## Equus caballus HNRNPR, Heteroous nuclear ribonucleoprotein R [A0A3Q2LLQ0]

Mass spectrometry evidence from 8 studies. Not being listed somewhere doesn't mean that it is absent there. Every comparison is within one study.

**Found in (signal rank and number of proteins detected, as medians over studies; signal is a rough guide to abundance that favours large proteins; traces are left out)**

- endometrium | no. 160 of 2000 (1 study)
- articular cartilage | no. 270 of 3000 (1 study)
- dental pulp | no. 280 of 880 (1 study)
- superficial digital flexor tendon | no. 770 of 4600 (1 study)
- common digital extensor tendon | no. 760 of 3800 (1 study)
- right ventricle | no. 870 of 4600 (1 study)
- right atrium | no. 930 of 3900 (2 studies, 840 to 1000)
- deep digital flexor tendon | no. 1000 of 3900 (1 study)
- left ventricle | no. 1000 of 3600 (2 studies, 900 to 1100)
- myofibroblasts | no. 1100 of 3200 (1 study)
- left atrium | no. 1100 of 3100 (3 studies, 960 to 1100)